**hcp (Hydroxylamine reductase), Escherichia coli [P75825]**

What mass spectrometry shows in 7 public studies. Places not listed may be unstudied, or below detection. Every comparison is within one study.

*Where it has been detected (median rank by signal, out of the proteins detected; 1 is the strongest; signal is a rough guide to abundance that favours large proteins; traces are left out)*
- biofilm	no. 1200 of 2400 (1 study)
- cultured cells (Escherichia coli with Escherichia phage hildybeyeler)	no. 1400 of 2400 (1 study)
- biofilm (Proteus mirabilis with Escherichia coli with Enterococcus faecalis)	no. 3500 of 5700 (1 study)

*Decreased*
- ssrA deletion vs wild type, mid-log in LB, in Escherichia coli BW25113 cultures: 2.8× (n=3)
- human serum vs RPMI medium, 2 h, in Escherichia coli clinical strain B36 cells: 6.7× (n=6)
- human serum vs RPMI medium, 2 h, in Escherichia coli clinical strain MS14384 cells: 11× (n=6)
- human serum vs RPMI medium, 2 h, in Escherichia coli clinical strain MS14387 cells: 5.6× (n=6)
- 2,2'-dipyridyl (iron chelation) vs no chelator, in tusA deletion, in Escherichia coli BW25113 cells grown anaerobically in LB with nitrate: 3.4× (n=3)
- tolC ybjP double deletion vs wild type, stationary phase, in Escherichia coli BW25113 cells grown in Mueller Hinton broth, stationary phase: 1.6× (n=3)